Mouse cecal microbiota metabolites after in vitro exposure to a medium dose of tempol

Tempol is a stable, cell-permeable nitroxide radical that scavenges reactive oxygen species and acts as a superoxide dismutase mimetic. Given to mice, it is known to reshape the gut bacterial community. In this experiment, cecal contents from male C57BL/6J mice were exposed to tempol (0.1 mg/mL) or left untreated for 4 h under strict anaerobic conditions. Metabolites were then extracted from the washed microbial cells and measured by LC-MS.

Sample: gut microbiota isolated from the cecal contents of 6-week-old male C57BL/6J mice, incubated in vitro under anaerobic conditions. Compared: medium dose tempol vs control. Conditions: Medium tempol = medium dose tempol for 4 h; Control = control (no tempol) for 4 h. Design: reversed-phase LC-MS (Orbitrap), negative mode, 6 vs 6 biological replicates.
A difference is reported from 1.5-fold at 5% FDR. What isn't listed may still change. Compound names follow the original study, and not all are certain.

Of 79 compounds compared, 2 were higher and 2 lower in “Medium tempol” than in “Control”.

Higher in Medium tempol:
Uric acid: 2.3-fold, 6/6 agree; Deoxyribose phosphate: 1.7-fold, 6/6 agree.

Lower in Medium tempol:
Methylmalonic acid: 1.7-fold, 6/6 agree; 4-Hydroxyphenyllactic acid: 1.6-fold, 6/6 agree.

Uric acid and deoxyribose phosphate are higher, pointing to altered purine and nucleotide turnover, while methylmalonic acid and the tyrosine-derived microbial product 4-hydroxyphenyllactic acid are lower.